Urinary metabolites of germ-free Swiss Webster mice (negative-mode reversed-phase LC-MS)

Urine was collected from adult male germ-free Swiss Webster mice kept in sterile isolators on standard chow, as uncolonized controls for a defined-community colonization experiment. Metabolites were annotated by matching retention time and mass to a library of authentic standards, so compounds sharing both are reported together as alternatives.

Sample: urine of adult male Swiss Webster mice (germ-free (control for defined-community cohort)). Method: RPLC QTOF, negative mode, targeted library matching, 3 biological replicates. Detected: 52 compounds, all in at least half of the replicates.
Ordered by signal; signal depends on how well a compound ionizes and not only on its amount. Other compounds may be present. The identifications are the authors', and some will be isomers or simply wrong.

Isovalerylglycine; Phenylacetylglycine; Hexanoylglycine; 2,6-Dihydroxybenzoic acid; Arabinose; 2-Hydroxyhippuric acid; Taurine; N-Formylmethionine; Pantothenic acid; Methylmaleic acid or Itaconic acid; Gluconic acid; 4-Pyridoxic acid; Allantoin; Xanthurenic acid.
Isethionic acid; N-Butyrylglycine; Homovanillic acid sulfate; 3-(4-Hydroxyphenyl)pyruvic acid; N-(2-Furoyl)glycine; N-Acetylglutamine; Tiglylglycine; Kynurenic acid; Hydroxyphenyllactic acid; N-Acetylleucine; beta-Alanine; Catechol; Uric acid; Pyroglutamic acid.
Methyl beta-galactoside; Hexose; N-Acetylmethionine; 6-Hydroxynicotinic acid; Uracil; Glutamic acid; Linoleic acid; Glucuronic acid; 2,4-Dihydroxybutanoic acid; Hydroxyadipic acid or 3-Hydroxy-3-methylglutaric acid; Galactitol or Mannitol; 8-Hydroxyquinoline or Indole-3-carboxaldehyde; Deoxyuridine; 2-Isopropylmalic acid.
m-Hydroxyhippuric acid; Glycerol 2-phosphate; Methylmalonic acid or Succinic acid; N-Acetylglutamic acid; Orotic acid; Galactaric acid or Saccharic acid; Syringic acid; Gulonic acid gamma-lactone; 2-Hydroxy-3-methylpentanoic acid or 2-Hydroxy-4-methylpentanoic acid; Pyruvic acid.

Glycine conjugates lead the list: isovalerylglycine, phenylacetylglycine and hexanoylglycine rank highest, and butyrylglycine and tiglylglycine are also present; all are conjugates the host forms to excrete acyl groups.